# ybhG – HlyD_D23 domain-containing protein, Klebsiella pneumoniae

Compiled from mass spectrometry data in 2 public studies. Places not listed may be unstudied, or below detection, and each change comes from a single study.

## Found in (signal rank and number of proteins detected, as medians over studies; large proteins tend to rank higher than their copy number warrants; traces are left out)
  cultured cells: rank 1100 of 2000 (1 study)

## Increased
  PaDBS1R1-sensitive Klebsiella pneumoniae grown in LB medium; PaDBS1R1 (5.8 µmol/L) vs untreated, in sensitive strain: 1.9× (n=3)

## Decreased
  PaDBS1R1-resistant Klebsiella pneumoniae grown in LB medium vs PaDBS1R1-sensitive Klebsiella pneumoniae grown in LB medium; resistant vs sensitive strain, both grown with 5.8 µmol/L PaDBS1R1: 2.5× (n=3)